Yif1 Protein YIF1, Drosophila melanogaster

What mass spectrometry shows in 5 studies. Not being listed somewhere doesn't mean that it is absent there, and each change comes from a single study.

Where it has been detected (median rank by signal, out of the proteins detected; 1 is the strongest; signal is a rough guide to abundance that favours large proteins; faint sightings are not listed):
- prepupa; no. 1500 of 6900 (1 study)
- male accessory gland; no. 830 of 1500 (1 study)
- larva; no. 2100 of 5100 (2 studies, 1700 to 2500)
- testis; no. 3300 of 5700 (1 study)

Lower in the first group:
- salm knockdown vs wild type [indirect flight muscles of adult Drosophila melanogaster]: 3.7× (n=2)

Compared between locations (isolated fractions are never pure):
- jump muscle vs flight muscle [Drosophila melanogaster]: 4.9× lower (n=2)